== I79_006654, Dystroglycan 1 in Cricetulus griseus [G3H8F4] ==

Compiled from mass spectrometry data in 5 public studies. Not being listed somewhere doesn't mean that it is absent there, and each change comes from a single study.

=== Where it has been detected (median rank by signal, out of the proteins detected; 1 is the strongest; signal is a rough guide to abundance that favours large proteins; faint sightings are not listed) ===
CHO-K1GS cells  rank 770 of 4700 (1 study)
CHO-K1 cells  rank 2000 of 4400 (3 studies, 1900 to 2900)

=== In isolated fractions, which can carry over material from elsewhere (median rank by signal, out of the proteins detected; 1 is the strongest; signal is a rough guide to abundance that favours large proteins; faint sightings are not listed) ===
CHO cells, culture medium  rank 39 of 1400 (1 study)
CHO cells, subcellular fractions pooled  rank 760 of 4600 (1 study)

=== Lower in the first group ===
non-antibody-producing CHO-K1GS cells grown in shake-flask culture; stationary phase (168 h) vs exponential growth phase (96 h): 1.7× (n=4)